== Stigmastadienone ==

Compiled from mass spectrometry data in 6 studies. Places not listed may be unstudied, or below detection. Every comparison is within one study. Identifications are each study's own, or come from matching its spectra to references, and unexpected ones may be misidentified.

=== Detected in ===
• colon contents (Mus musculus) | 2 studies
• cecal contents (Mus musculus) | 2 studies
• edible part (Cicer arietinum) | 1 study
• edible part (Daucus carota) | 1 study
• edible part (Glycine max) | 1 study
• edible part (Lactuca sativa) | 1 study
• cecum (Mus musculus with Escherichia coli) | 1 study
• cecum (Mus musculus) | 1 study
• stomach contents (Mus musculus) | 1 study
• proximal small intestine contents (Mus musculus) | 1 study
• mid small intestine contents (Mus musculus) | 1 study
• distal small intestine contents (Mus musculus) | 1 study
• edible part (Ocimum basilicum) | 1 study
• edible part (Phaseolus vulgaris) | 1 study
• edible part (Prunus persica) | 1 study
• edible part (Zea mays) | 1 study
• feces (microbial community with Homo sapiens) | 1 study